## Drosophila melanogaster scra – Anillin [Q9V4P1]

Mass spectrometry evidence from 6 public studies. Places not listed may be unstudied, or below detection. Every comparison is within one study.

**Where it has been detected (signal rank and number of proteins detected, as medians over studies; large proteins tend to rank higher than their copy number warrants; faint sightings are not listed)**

- S2R+ cells — #690 of 4200 (1 study)
- prepupa — #3700 of 6900 (1 study)

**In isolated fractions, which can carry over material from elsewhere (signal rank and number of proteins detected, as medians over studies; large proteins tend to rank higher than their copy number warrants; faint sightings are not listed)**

- ovarian somatic cells, chromatin — #170 of 690 (1 study)
- Kc167 cells, nucleus — #490 of 3600 (1 study)
- embryo, nucleus — #540 of 3600 (1 study)
- S2 cells, lipid droplets — #840 of 4100 (1 study)

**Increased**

- Fl(2)d knockdown vs lacZ control knockdown [Drosophila S2R+ cells]: 1.6x (n=4)
- Virilizer knockdown vs lacZ control knockdown [Drosophila S2R+ cells]: 1.5x (n=4)

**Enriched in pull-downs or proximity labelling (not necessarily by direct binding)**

- Myc-GFP-Hakai long pull-down vs Myc-GFP alone [GFP-trap pull-downs from Drosophila S2R+ cells]: 7.3x (n=2)